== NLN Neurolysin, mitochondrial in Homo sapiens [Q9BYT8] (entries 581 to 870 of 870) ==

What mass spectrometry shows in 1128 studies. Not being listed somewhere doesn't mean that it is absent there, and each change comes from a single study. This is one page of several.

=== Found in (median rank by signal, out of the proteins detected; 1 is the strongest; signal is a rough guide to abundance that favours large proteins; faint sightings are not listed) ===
HMy2.C1R cells	rank 3200 of 7700 (1 study)
pancreatic tumor	rank 3300 of 8200 (2 studies, 2700 to 3900)
HFFF2 cells	rank 3000 of 6700 (1 study)
LPS141 cells	rank 3000 of 6600 (1 study)
vertebra	rank 2800 of 5700 (1 study)
SEM cells	rank 3300 of 8100 (1 study)
K029A cells	rank 3000 of 6600 (1 study)
temporal lobe	rank 2300 of 3800 (1 study)
ABC-1 cells	rank 2100 of 3300 (1 study)
dentate gyrus	rank 2600 of 4900 (1 study)
HMEC-1 cells	rank 2200 of 3300 (1 study)
muscle-tendon tissue	rank 2100 of 3000 (1 study)
cerebellum	rank 2200 of 3300 (1 study)
PC-3 cells	rank 3100 of 6900 (7 studies, 1200 to 4500)
frontal lobe	rank 2100 of 3000 (1 study)
peripheral blood mononuclear cells	rank 3000 of 6100 (4 studies, 1300 to 4300)
THP-1 cells (Homo sapiens with Mycobacterium marinum)	rank 2100 of 3100 (1 study)
CD4+ T cells	rank 3400 of 7700 (2 studies, 2800 to 3900)
articular chondrocytes	rank 3200 of 7200 (1 study)
pelvis	rank 2800 of 5400 (1 study)
brown adipocytes	rank 2100 of 3100 (1 study)
CCRF-CEM cells	rank 2300 of 3600 (1 study)
thyroid gland	rank 2500 of 4100 (2 studies, 2300 to 2600)
adipose-derived stem cells	rank 2100 of 3100 (1 study)
pancreatic neuroendocrine neoplasm	rank 3200 of 7000 (1 study)
myocardium	rank 3000 of 6000 (1 study)
LX-2 cells	rank 3300 of 7300 (2 studies, 3000 to 3600)
kidney organoids	rank 2400 of 3800 (2 studies, 2400 to 2500)
monocyte-derived mature dendritic cells	rank 2400 of 3800 (1 study)
DKFZ-BT40 cells	rank 2900 of 5600 (1 study)
cardiac microtissue	rank 2300 of 3300 (1 study)
prostate cancer organoids	rank 3300 of 7100 (1 study)
epidermis of skin equivalent	rank 2400 of 3700 (1 study)
A431/CCKBR cells	rank 2300 of 3500 (1 study)
parietal cortex	rank 2400 of 3700 (1 study)
iPSC-derived retinal pigment epithelium	rank 3500 of 7600 (1 study)
skin-derived mast cells	rank 2600 of 4100 (1 study)
HK-2 cells (Homo sapiens with Severe acute respiratory syndrome coronavirus 2)	rank 2700 of 4300 (1 study)
SET-2 cells	rank 3100 of 5900 (1 study)
C3A cells	rank 2400 of 3400 (1 study)
exocrine pancreas	rank 3100 of 5800 (2 studies, 2100 to 4100)
pancreatic cancer cell lines	rank 2400 of 3500 (1 study)
esophagus	rank 3200 of 5900 (2 studies, 2400 to 4000)
transplanted colon organoids	rank 2800 of 4700 (1 study)
interventricular septum	rank 3100 of 5400 (1 study)
SK-MEL-2 cells	rank 3400 of 6600 (1 study)
HFFF2 cells (Homo sapiens with Human betaherpesvirus 5)	rank 3500 of 6800 (1 study)
OPM-2 cells	rank 3800 of 8100 (1 study)
jejunal enteroids	rank 3400 of 6700 (1 study)
brainstem	rank 2700 of 4000 (1 study)
colon goblet cells	rank 3500 of 6800 (1 study)
tumor	rank 3400 of 6200 (1 study)
stem cell-derived cardiomyocyte aggregates	rank 2700 of 4000 (1 study)
iPSC-derived midbrain progenitor cells	rank 3500 of 6700 (1 study)
mature monocyte-derived dendritic cells (Homo sapiens with human herpesvirus 2)	rank 2600 of 3800 (1 study)
intestinal epithelial cell monolayers	rank 3200 of 5500 (1 study)
skull bone marrow	rank 2800 of 4300 (1 study)
pelvis bone marrow	rank 3200 of 5500 (1 study)
colon mucosa	rank 3100 of 4900 (1 study)
pancreatic islets	rank 3400 of 5800 (2 studies, 1900 to 4800)
high-grade glioma	rank 3000 of 4600 (1 study)
CaOV3 cells	rank 3200 of 5000 (1 study)
exocrine pancreas parenchyma	rank 3500 of 5900 (1 study)
TIG-3 cells	rank 3700 of 6700 (1 study)
AMO-1 cells	rank 3300 of 5300 (1 study)
HEL cells	rank 3500 of 5500 (1 study)
vertebra bone marrow	rank 3600 of 5400 (1 study)
thoracic aorta	rank 4100 of 6800 (1 study)
DKFZ-BT66 cells	rank 3900 of 5700 (1 study)
UT-7 cells	rank 4000 of 5900 (1 study)

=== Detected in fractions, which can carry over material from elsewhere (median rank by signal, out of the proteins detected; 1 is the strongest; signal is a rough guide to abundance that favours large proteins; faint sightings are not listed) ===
middle frontal gyrus, membranes	rank 98 of 1700 (1 study)
SH-SY5Y cells, mitochondria	rank 380 of 3000 (1 study)
U2OS cells, mitochondria	rank 340 of 2100 (1 study)
Huh7 cells, cytoplasm	rank 590 of 5700 (1 study)
MIA PaCa-2 cells, soluble fraction	rank 360 of 2000 (1 study)
lung cancer cell lines, culture medium	rank 540 of 4100 (1 study)
induced pluripotent stem cells, mitochondria-enriched membranes	rank 490 of 3300 (1 study)
SUIT-2 cells, culture medium	rank 380 of 1900 (1 study)
MOLM-13 cells, mitochondria	rank 440 of 2100 (1 study)
K562 cells, mitochondria	rank 600 of 3100 (1 study)
pancreatic cancer cell lines, culture medium	rank 690 of 4100 (1 study)
glioblastoma cells, culture medium	rank 520 of 2300 (1 study)
HEK293 cells, mitochondria	rank 660 of 3400 (5 studies, 240 to 2000)
umbilical vein endothelial cells, mitochondria (Homo sapiens with Acinetobacter baumannii)	rank 580 of 2600 (1 study)
colorectal cancer cell lines, culture medium	rank 760 of 4100 (1 study)
K562 cells, NP-40-soluble fraction	rank 870 of 5400 (1 study)
cancer-associated fibroblasts, culture medium	rank 800 of 4100 (1 study)
HEK293T cells, mitochondria	rank 680 of 2800 (1 study)
myotubes, culture medium	rank 650 of 2500 (1 study)
fibroblasts, cytosol (Homo sapiens with Murine respirovirus)	rank 1000 of 5900 (1 study)
fibroblasts, cytosol	rank 1000 of 6100 (1 study)
kidney organoids, cellular fraction	rank 870 of 4100 (1 study)
RPMI 8226 cells, cell surface	rank 680 of 2400 (1 study)
LS1034 cells, culture medium	rank 1000 of 5700 (1 study)
SW480 cells, culture medium	rank 1000 of 5100 (1 study)
HEK293 cells, soluble fraction	rank 960 of 4300 (1 study)
Jurkat cells, extracellular vesicles	rank 920 of 3600 (1 study)
pancreatic ductal adenocarcinoma cells, secretome	rank 870 of 3100 (1 study)
HNSCC cell lines, culture medium	rank 860 of 3000 (1 study)
U2OS cells, mitochondrial membranes	rank 950 of 3600 (1 study)
umbilical vein endothelial cells, mitochondria	rank 860 of 2900 (1 study)
HUVEC, culture medium	rank 890 of 3100 (1 study)
HCT116 cells, cytoplasm	rank 910 of 3200 (1 study)
naive pluripotent stem cells, chromatin	rank 1200 of 5600 (1 study)
HEK293 cells, cytosol	rank 970 of 3500 (1 study)
metastatic melanoma tissue, extracellular vesicles	rank 1300 of 6000 (1 study)
LNCaP cells, extracellular vesicles	rank 1000 of 3800 (1 study)
angular gyrus, sarkosyl-insoluble fraction	rank 1100 of 4000 (1 study)
LAPC-4 cells, extracellular vesicles	rank 1400 of 5600 (1 study)
glioblastoma cells, mitochondria-associated membranes	rank 1700 of 7500 (1 study)
spinal cord, synaptoneurosomes	rank 1500 of 5500 (1 study)
HBEC34-KT cells, culture medium	rank 1500 of 5000 (1 study)
engineered vascular tissue, soluble extract	rank 1900 of 8100 (1 study)
HEK293T cells, microsomes	rank 1700 of 6400 (1 study)
A549 cells, late endosomes (Homo sapiens with Influenza A virus)	rank 1900 of 7200 (1 study)
HEK293F cells, cytoplasm	rank 1700 of 5700 (1 study)
engineered vascular tissue, ECM-enriched extract (guanidine)	rank 2000 of 7800 (1 study)

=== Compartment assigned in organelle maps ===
mitochondrion	Flp-In 293 cells, MRC-5 cells, fibroblasts, HFFF2 cells, U2OS cells, liver, HEK293 cells, SGBS adipocytes, A549 cells

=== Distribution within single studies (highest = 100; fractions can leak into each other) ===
biliary tract cancer cell lines 100, pleura cancer cell lines 84, kidney cancer cell lines 71, soft tissue cancer cell lines 71, down to skin cancer cell lines 36
HCC2157 cells 100, BT-549 cells 55, MDA-MB-468 cells 50, SUM185PE cells 47, down to HCC1937 cells 37
induced pluripotent stem cells 100, cortical neurons 32, neural progenitor cells 16
induced pluripotent stem cells 100, embryoid bodies 47, foreskin fibroblasts 45
induced pluripotent stem cells 100, HT-29 cells 43, RKO cells 34
embryonic stem cells 100, embryoid bodies 72, foreskin fibroblasts 56
SKM-1 cells 100, MM1 cells 85, ME-1 cells 83, PLB-985 cells 80, down to UT-7 cells 11
SH-4 cells 100, G-361 cells 96, SK-MEL-3 cells 83, SK-MEL-1 cells 76, down to A375 cells 47
SU.86.86 cells 100, TT cells 58, KYSE-270 cells 57, COR-L24 cells 30
embryonic stem cells 100, foreskin fibroblasts 40, 2102Ep cells 38
induced pluripotent stem cells 100, HUVEC 30, iPSC-derived endothelial cells 25
HuH-1 cells 100, HLE cells 81, HLF cells 66, SNU-387 cells 66, down to PLC/PRF/5 cells 25
NCI-H2030 cells 100, BLM cells 42, MCF7 cells 41, NCI-H1975 cells 37, down to SK-MEL-2 cells 18
HPAC cells 100, Panc 10.05 cells 89, AsPC-1 cells 82, MIA PaCa-2 cells 71, down to PANC-1 cells 41
LNCaP cells 100, U2OS cells 92, A549 cells 84, GAMG cells 78, down to Jurkat cells 26
HuH-1 cells 100, HLE cells 81, HLF cells 65, SNU-387 cells 65, down to PLC/PRF/5 cells 25
NCI-H1437 cells culture medium 100, NCI-H1975 cells culture medium 78, NCI-H23 cells culture medium 48
astrocytes 100, GIN28 cells 73, GIN8 cells 56, GIN31 cells 15
astrocytes membranes 100, GIN28 cells membranes 71, GIN8 cells membranes 44, GIN31 cells membranes 13
IGROV1 cells 100, SK-OV-3 cells 97, JHOC-5 cells 83, A2780 cells 64, down to CaOV3 cells 20
fractions of neural stem cells: cytosol 100, whole 85, nucleus 26
NOMO-1 cells 100, K562 cells 47, MOLM-16 cells 21
BT-549 cells 100, MCF10A cells 34, MDA-MB-231 cells 17
fractions of HEK293T cells: whole 100, microsomes 52, REEP5-positive ER membrane vesicles 51
fractions of MDA-MB-231 cells: motile vesicles 100, large extracellular vesicles 68, blebbisomes 47, small extracellular vesicles 12

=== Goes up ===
adrenal gland tissue from children; adrenocortical tumour vs normal adrenal tissue: 1.8x (n=32)
primary B cells isolated from human peripheral blood and cultured; EBV infection (2 days) vs uninfected: 1.6x (n=3)
primary B cells isolated from human peripheral blood and cultured; EBV infection (4 days) vs uninfected: 2.2x (n=3)
primary B cells isolated from human peripheral blood and cultured; EBV infection (7 days) vs uninfected: 2.2x (n=3)
primary B cells isolated from human peripheral blood and cultured; EBV infection (14 days) vs uninfected: 2.2x (n=3)
primary B cells isolated from human peripheral blood and cultured; EBV infection (28 days) vs uninfected: 2.3x (n=3)
surgically resected breast tissue from patients with triple-negative breast cancer; triple-negative breast tumor vs matched adjacent non-tumor tissue: 1.6x (n=9)
human BT-549 breast cancer cells vs human MCF-10A breast epithelial cells; BT-549 triple-negative breast cancer cells vs non-tumorigenic MCF-10A cells: 3x (n=9)
human C3A hepatocellular carcinoma cells; 3D culture vs 2D culture: 1.6x (n=3)
colon tissue from colorectal cancer patients; colorectal cancer tumor vs adjacent normal tissue: 1.8x (n=45)
colorectal adenocarcinoma tissue of colorectal cancer patients vs colonic mucosa of colorectal cancer patients; colorectal adenocarcinoma vs matched benign colonic mucosa: 1.5x (n=15)
conditioned medium of human DiFi colorectal cancer cells; 3D bioreactor vs 2D plate culture, supermeres: 3.6x (n=3)
laser-microdissected epithelial cells from human fallopian tube lesions and high-grade serous carcinoma; STIL vs FOXJ1-negative epithelium: 2.6x (n=8)
laser-microdissected epithelial cells from human fallopian tube lesions and high-grade serous carcinoma; p53 signature vs FOXJ1-negative epithelium: 2.6x (n=5)
human HEK293T cells; MG132 vs DMSO in cysteine-free medium: 1.7x (n=4)
human HMC3 microglial cells; narciclasine (24 h) vs DMSO: 1.9x (n=3)
human HMC3 microglial cells; Torin2 (24 h) vs DMSO: 2.2x (n=3)
NP-40-insoluble fraction of human IMR90 lung fibroblasts; replicative senescent vs proliferative: 1.6x (n=4)
day-12 induced neurons derived from human H9 embryonic stem cells; ATG12 knockout vs wild type: 1.3x (n=3)
human induced pluripotent stem cells 201B7 vs human dermal fibroblasts HDF1388 in culture; iPSC 201B7 vs parental dermal fibroblasts: 2.6x (n=3)
decellularized extracellular matrix deposited by iPSC-derived cardiac fibroblasts; pro-fibrotic conditions (no bFGF, higher seeding density) vs control (bFGF): 4.5x (n=3)
human KOLF2.1J iPSCs differentiated into neurons in culture; day 3 of neuronal differentiation vs undifferentiated iPSCs: 2.1x (n=5)
human KOLF2.1J iPSCs differentiated into neurons in culture; day 7 of neuronal differentiation vs undifferentiated iPSCs: 5.4x (n=5)
human KOLF2.1J iPSCs differentiated into neurons in culture; day 10 of neuronal differentiation vs undifferentiated iPSCs: 3.1x (n=5)
human KOLF2.1J iPSCs differentiated into neurons in culture; day 14 of neuronal differentiation vs undifferentiated iPSCs: 2.4x (n=5); this study has 2 more such comparisons
liver tissue of patients with metastatic colorectal cancer vs colon tissue of patients with metastatic colorectal cancer; liver metastasis vs normal adjacent colon mucosa: 2.9x (n=4)
RIPA-soluble protein fraction of human liver tissue; severe alcohol-related hepatitis vs healthy liver: 1.7x (n=11)
human LNCaP prostate cancer cells vs human RWPE-1 benign prostate epithelial cells; LNCaP prostate cancer cells vs benign RWPE-1 cells, both in MEM: 1.9x (n=3)
lung tissue of non-small cell lung cancer patients; lung tumor vs normal tumor-adjacent tissue: 1.7x (n=25)
monocyte-derived myeloid cells from healthy human blood donors vs monocytes from healthy human blood donors; M1 macrophages vs monocytes: 5.6x (n=3)
monocyte-derived myeloid cells from healthy human blood donors vs monocytes from healthy human blood donors; M2 macrophages vs monocytes: 4.9x (n=3)
human MDA-MB-231 breast cancer cells; palbociclib (7 days) vs DMSO, serum-free medium for the last 24 h: 1.4x (n=3)
serum-free culture medium of human MDA-MB-231 breast cancer cells; palbociclib (7 days) vs DMSO: 1.5x (n=3)
primary human monocyte-derived macrophages differentiated in vitro from blood CD14+ monocytes; M2a (M-CSF, then IL-4 and IL-13) vs M1 (GM-CSF, then LPS and IFN-γ): 5.2x (n=4)
primary human monocyte-derived macrophages differentiated in vitro from blood CD14+ monocytes; M2c (M-CSF, then IL-10) vs M1 (GM-CSF, then LPS and IFN-γ): 5.4x (n=4)
formalin-fixed paraffin-embedded pancreas tissue from people; pancreatoblastoma vs normal: 2x (n=9)
human PaTu-8902 pancreatic cancer cells; 500 nM brequinar (7 days) vs DMSO: 1.4x (n=3)
human PaTu-8902 pancreatic cancer cells; 5 uM brequinar (7 days) vs DMSO: 1.4x (n=3)
patient-derived SU-DIPGXIII diffuse midline glioma cells; FB23-2 (8 µM, 24 h) vs DMSO: 1.6x (n=3)
human SW620 colorectal adenocarcinoma cells vs human SW480 colorectal adenocarcinoma cells; SW620 vs SW480 cells: 1.3x (n=3)
in vitro stimulated primary human T cells; chronic vs acute stimulation at day 6: 2.2x (n=3)
in vitro stimulated primary human T cells; chronic vs acute stimulation at day 8: 2.3x (n=3)

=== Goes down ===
human 22Rv1 prostate cancer cells; PeS-9 (4 µM, 48 h) vs DMSO vehicle: 2x (n=3)
human A1847 ovarian cancer cells; dBET6-resistant vs parental: 1.6x (n=4)
human cerebral organoids derived from stem cells; day 25 vs day 0 of differentiation: 1.6x (n=4)
human cerebral organoids derived from stem cells; day 43 vs day 0 of differentiation: 1.7x (n=4)
human cerebral organoids derived from stem cells; day 70 vs day 0 of differentiation: 1.6x (n=4)
human cerebral organoids derived from stem cells; day 120 vs day 0 of differentiation: 1.6x (n=4)
10-week cortical organoids differentiated from human induced pluripotent stem cells vs human induced pluripotent stem cells (UCLiOO017-A-1 line); cortical organoids (IDMA medium) vs undifferentiated iPSCs: 2.5x (n=3)
10-week cortical organoids differentiated from human induced pluripotent stem cells vs human induced pluripotent stem cells (UCLiOO017-A-1 line); cortical organoids (BrainPhys medium) vs undifferentiated iPSCs: 3.5x (n=3)
cultured human cells; FBL knockdown vs scrambled control, 96 h: 1.5x (n=3)
human neocortex-derived neuroepithelial stem cell cultures; 120 days of differentiation vs undifferentiated stem cells: 1.7x (n=2)
embryoid bodies differentiated from human hi12 iPSCs vs human hi12 induced pluripotent stem cells; embryoid bodies vs iPSCs: 2.2x (n=3)
embryoid bodies differentiated from human H9 embryonic stem cells vs human H9 embryonic stem cells; embryoid body differentiation vs undifferentiated stem cells: 1.4x (n=3)
embryoid bodies differentiated from human HS980 embryonic stem cells vs human HS980 embryonic stem cells; embryoid body differentiation vs undifferentiated stem cells: 1.3x (n=3)
normal human epidermal keratinocytes cultured from neonatal foreskin; Q-VD-OPh vs DMSO vehicle: quantified only in DMSO vehicle (n=3)
human HEK293T cells; chronic heat stress 39 °C for 1 day vs 37 °C, wild type: 2x (n=3)
human HEK293T cells; chronic heat stress 39 °C for 4 days vs 37 °C, wild type: 2.6x (n=3)
human HEK293T cells; chronic heat stress 39 °C for 4 days vs 37 °C, Hsp90α knockout: 2.4x (n=3)
human HEK293T cells; chronic heat stress 39 °C for 4 days vs 37 °C, Hsp90β knockout: 2x (n=3)
human induced pluripotent stem cells undergoing hepatogenic differentiation; day 12 of hepatogenic differentiation vs day 0 undifferentiated: 3.4x (n=4)
human induced pluripotent stem cells undergoing hepatogenic differentiation; day 12 of HC3X differentiation vs day 0 undifferentiated: 5x (n=4)
human HL-60 clone 15 cells; sodium butyrate (0.5 mM, 5 days) vs undifferentiated: 1.9x (n=4)
human HL-60 clone 15 cells; sodium butyrate plus IL-5 (5 days) vs undifferentiated: 1.8x (n=4)
human HT-29 colorectal adenocarcinoma cells; 50 µM mitragynine (24 h) vs DMSO vehicle: 1.8x (n=5)
human imBMEP-A immortalized bone marrow erythroid progenitor cells; day 7 vs day 0 of differentiation: 2.3x (n=8)
induced hepatocytes differentiated from human iPSCs in culture vs human induced pluripotent stem cells; induced hepatocytes vs iPSCs, both control: 2.1x (n=5)
human hiPSC-derived Ngn2-induced neurons vs human hiPSCs; Ngn2-induced neurons (18 days) vs hiPSCs: 2.7x (n=2)
human iPSC-derived NGN2-induced glutamatergic neurons; differentiation time point 10 vs time point 1: 2.8x (n=2)
H9 human embryonic stem cells differentiating into induced neurons by NGN2 induction; day 1 vs day 0 of neuronal differentiation: 1.4x (n=2)
H9 human embryonic stem cells differentiating into induced neurons by NGN2 induction; day 2 vs day 0 of neuronal differentiation: 2.3x (n=2)
H9 human embryonic stem cells differentiating into induced neurons by NGN2 induction; day 4 vs day 0 of neuronal differentiation: 3.8x (n=2)
H9 human embryonic stem cells differentiating into induced neurons by NGN2 induction; day 6 vs day 0 of neuronal differentiation: 5.2x (n=2); this study has 3 more such comparisons
human iPSC-derived NGN2-induced glial-free excitatory neurons (igNeurons) differentiated from iPSCs; day 40 neurons vs undifferentiated iPSCs: 1.6x (n=3)
human iPSC-derived cells carrying doxycycline-inducible NGN2, cultured feeder-free; day 14 of neuronal induction vs undifferentiated iPSCs: 1.6x (n=3)
human iPSC-derived cardiomyocytes; day 60 vs day 5 of maturation, wild type: 4.8x (n=3)
human iPSC-derived cardiomyocytes; day 60 vs day 5 of maturation, cTnC D65A mutant: 2.4x (n=3)
human iPSC-derived endothelial cells vs human induced pluripotent stem cells; iPSC-derived endothelial cells (day 21) vs undifferentiated iPSCs: 3.6x (n=3)
human induced pluripotent stem cells differentiated into keratinocytes in culture; day 17 of differentiation vs day 0: 2.4x (n=5)
human NGN3-inducible iPSC-derived neurons (NGN3m line) differentiated in culture; day 3 vs day 0 of doxycycline-induced NGN3 differentiation: 2.3x (n=3)
human NGN3-inducible iPSC-derived neurons (NGN3m line) differentiated in culture; day 5 vs day 0 of doxycycline-induced NGN3 differentiation: 1.9x (n=3)
human Ff-I01 iPSCs differentiated into hepatocyte-like cells in 2D culture; day 4 of differentiation vs day 0 iPSCs: 2.5x (n=2)
human Ff-I01 iPSCs differentiated into hepatocyte-like cells in 2D culture; day 7 of differentiation vs day 0 iPSCs: 3.2x (n=3)
human Ff-I01 iPSCs differentiated into hepatocyte-like cells in 2D culture; day 9 of differentiation vs day 0 iPSCs: 2.7x (n=3)
human Ff-I01 iPSCs differentiated into hepatocyte-like cells in 2D culture; day 11 of differentiation vs day 0 iPSCs: 2.5x (n=3); this study has 3 more such comparisons
human K029A melanoma cells; chronic BRAF-inhibitor resistant vs parental, both DMSO-treated: 2.1x (n=3)
human K562 chronic myeloid leukemia cells and their imatinib-resistant derivative ImR; imatinib-resistant ImR vs parental K562, both drug-free: 1.4x (n=4)
liver tissue from patients with hepatocellular carcinoma; hepatocellular carcinoma tumor vs adjacent non-tumor tissue: 1.5x (n=124)
formalin-fixed paraffin-embedded liver tissue from patients with hepatocellular carcinoma; lymphocyte-rich hepatocellular carcinoma vs adjacent normal tissue: 1.7x (n=13)
human MCF7 breast cancer cells; long-term estrogen-deprived (LTED) vs parental, both serum-starved and unstimulated: 1.5x (n=3)
human MCF7 breast cancer cells; long-term estrogen-deprived (LTED) cells in their own estrogen-free medium vs parental cells in normal medium: 1.8x (n=3)
human MCF7 breast cancer cells; long-term estrogen deprivation vs parental regular medium: 1.7x (n=3)
human MDA-MB-231 breast cancer cells vs human MCF-10A breast epithelial cells; MDA-MB-231 triple-negative breast cancer cells vs non-tumorigenic MCF-10A cells: 2x (n=9)
in vitro polarized macrophages derived from blood monocytes of healthy donors; M1 polarization (LPS + IFN-gamma) vs M2 polarization (IL-4 + IL-13): 2.7x (n=3)
human iPSC-derived patterned motor neurons; differentiation time point 10 vs time point 1: 2x (n=2)
neural progenitor cells differentiated from human induced pluripotent stem cells vs human induced pluripotent stem cells; neural progenitor cells vs pluripotent stem cells: 5.8x (n=6)
3D neural stem cell spheroids derived from human SBAD2 iPSCs by neural induction vs human SBAD2 induced pluripotent stem cells; day 21 neural stem cells vs day 0 iPSCs: 7.4x (n=5)
human PC3 prostate cancer cells vs human RWPE-1 benign prostate epithelial cells; PC3 prostate cancer cells vs benign RWPE-1 cells, both in MEM: 3.3x (n=3)
human ReNcell neural stem cells differentiated into neurons; day 8 vs day 0 of neuronal induction, 2D culture: 1.6x (n=2)
human ReNcell neural stem cells differentiated into neurons; day 18 vs day 0 of neuronal induction, 2D culture: 1.4x (n=2)
human ReNcell neural stem cells differentiated into neurons; day 3 vs day 0 of neuronal induction, 3D culture: 1.4x (n=2)
human ReNcell neural stem cells differentiated into neurons; day 8 vs day 0 of neuronal induction, 3D culture: 1.6x (n=2)
human ReNcell neural stem cells differentiated into neurons; day 18 vs day 0 of neuronal induction, 3D culture: 1.7x (n=2)
human SH-SY5Y neuroblastoma cells; differentiated vs undifferentiated, wild type: 1.8x (n=3)
human pluripotent stem cells differentiating into cerebral organoids; 4 days vs 0 min of differentiation: 1.6x (n=4)
human pluripotent stem cells differentiating into cerebral organoids; 8 days vs 0 min of differentiation: 2x (n=4)
human SUM159 breast cancer cells; MZ1-resistant vs parental: 1.6x (n=4)

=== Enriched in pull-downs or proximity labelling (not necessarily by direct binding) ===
anti-FLAG pull-downs from human 293 cells transfected with FLAG-AK2 vs anti-FLAG pull-downs from human 293 cells transfected with empty vector; FLAG-AK2 pull-down vs empty vector pull-down, both SDA crosslinked in cells: 2.1x (n=3)
streptavidin pull-downs of BioID-labelled proteins from human Flp-In T-REx 293 cells; UXT BioID vs EGFP BioID, with FBS: quantified only in UXT FBS (n=3)
streptavidin pull-downs of biotin-labelled proteins from human HEK293 cells expressing mitochondrial matrix-targeted APEX2; MTS-APEX2 labelling pull-down vs negative control: quantified only in MTS-APEX2 (n=3)
antibody-guided proximity-labeling pull-downs from human HEK293T cells; anti-TOMM20 antibody vs control IgG: 6.5x (n=3)
streptavidin pull-downs from human HEK293T cell lysate; Ap3A photoaffinity probe with UV vs beads only: quantified only in Ap3A probe (n=3)
streptavidin pull-downs from human HEK293T cell lysate; Ap3A photoaffinity probe vs control compound con-1: quantified only in Ap3A probe (n=3)
streptavidin pull-downs from human HEK293T cell lysate; Ap3A photoaffinity probe with UV vs without UV: quantified only in Ap3A probe (n=3)
streptavidin pull-downs from methanol-fixed human HEK293T cells expressing profilin 1 variants, labelled in trans with antibody-APEX2; SunTag-tagged PFN1 C71G vs untagged PFN1 C71G: quantified only in C71G SunTag (n=3)
streptavidin pull-downs from methanol-fixed human HEK293T cells expressing profilin 1 variants, labelled in trans with antibody-APEX2; SunTag-tagged PFN1 M114T vs untagged PFN1 M114T: 2.4x (n=3)

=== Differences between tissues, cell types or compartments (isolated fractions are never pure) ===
extracellular vesicles isolated by density gradient from postmortem brain tissue of individuals with Alzheimer's disease; density fraction 4 (endo-lysosomal-enriched EVs) vs fraction 1 (plasma membrane-enriched EVs): 1.8x lower (n=8)
Homo sapiens CD4+ T cells; membrane/organelle fraction vs cytosol, resting cells: 1.8x higher (n=3)
Homo sapiens cultured cells; nucleus vs cytoplasm in mock-infected cells: 9x lower (n=4)
conditioned medium of human DiFi colorectal cancer cells; supermeres vs extracellular vesicle pellet, 3D culture: 13x higher (n=3)
Homo sapiens; embryonic stem cells vs foreskin fibroblasts: 2.5x higher (n=3)
laser-microdissected epithelial cells from human fallopian tube lesions and high-grade serous carcinoma; FOXJ1-positive vs FOXJ1-negative epithelium: 2x lower (n=25)
Homo sapiens; fibroblasts vs embryonic stem cells: 2.9x lower (n=3)
Homo sapiens; fibroblasts vs iPSCs: 2.2x lower (n=3)
Homo sapiens; foreskin fibroblasts vs H9 embryonic stem cells: 1.8x lower (n=3)
Homo sapiens; foreskin fibroblasts vs HS980 embryonic stem cells: 1.7x lower (n=3)
human HEK293T cells expressing cleavable epitope-tagged REEP5; microsomes vs cell lysate: 2x lower (n=3)
human HEK293T cells expressing cleavable epitope-tagged SEC61b; microsomes vs cell lysate: 1.7x lower (n=3)
Homo sapiens; hepatic stellate cells vs hepatocytes: 2.8x lower (n=3)
Homo sapiens; HLE cells vs PH5CH hepatocytes: 2.8x higher (n=3)
Homo sapiens; HT-29 cells vs iPSCs: 2.3x lower (n=3)
Homo sapiens; Huh-7 Lunet hepatoma cells vs HEK293 cells: 2x higher (n=4)
Homo sapiens; HUVECs vs iPSCs: 3.2x lower (n=3)
Homo sapiens; hiPS cells vs HEK293 cells, both carrying inducible KRAB-dCas9: 3.3x higher (n=3)
Homo sapiens; KURAMOCHI vs OVSAHO cells: 1.6x higher (n=6)
Homo sapiens; KURAMOCHI vs CAOV3 cells: 2.4x higher (n=6)
Homo sapiens; liver sinusoidal endothelial cells vs hepatocytes: 2x lower (n=3)
extracellular vesicles from human MDA-MB-231 breast cancer cells; MoVes vs small EVs: 8.8x higher (n=3)
human neural stem cells; nucleus vs whole cell input: 3.1x lower (n=4)
human neural stem cells; nucleus vs cytosol: 3.6x lower (n=4)
Homo sapiens; hSYN1::dTomato+ neurons vs SOX2::EGFP+ progenitors at day 40: 1.3x higher (n=3)
Homo sapiens; hSYN1::dTomato+ neurons vs SOX2::EGFP+ progenitors at day 90: 1.7x higher (n=3)
Homo sapiens; hSYN1::dTomato+ neurons vs SOX2::EGFP+ progenitors at day 120: 1.8x higher (n=3)
Homo sapiens; RKO cells vs iPSCs: 2.9x lower (n=3)

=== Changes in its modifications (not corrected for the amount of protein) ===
S32 phosphorylation (Q9BYT8): human BL-2 Burkitt lymphoma cells; 30 min anti-IgM stimulation vs unstimulated, both with DMSO solvent: 1.3x higher (n=2)
S32 phosphorylation (Q9BYT8): human cardiac myocytes (HCM) in culture; 10% serum (10 min) vs untreated: 2x higher (n=4)
S598 phosphorylation (Q9BYT8): differentiated human SGBS adipocytes at day 12; 2 µM rosiglitazone vs solvent control: quantified only in rosiglitazone (n=4)